# Gallus gallus TMEM214, Transmembrane protein 214

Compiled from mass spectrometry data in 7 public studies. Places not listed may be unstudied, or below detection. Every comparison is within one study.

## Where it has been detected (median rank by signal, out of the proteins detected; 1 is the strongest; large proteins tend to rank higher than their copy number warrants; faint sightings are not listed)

* DT40 cells  no. 1000 of 4100 (1 study)
* embryonic fibroblasts  no. 960 of 2300 (1 study)
* chondrogenic micromass culture  no. 1600 of 5900 (1 study)
* midbrain  no. 2200 of 5800 (1 study)
* liver  no. 2200 of 5300 (1 study)
* bursa of Fabricius (Gallus gallus with Reticuloendotheliosis virus)  no. 2500 of 5600 (1 study)

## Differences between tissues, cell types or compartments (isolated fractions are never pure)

* migrasomes (collagen) vs cell body [Gallus gallus embryo cells]: 3.2× higher (n=3)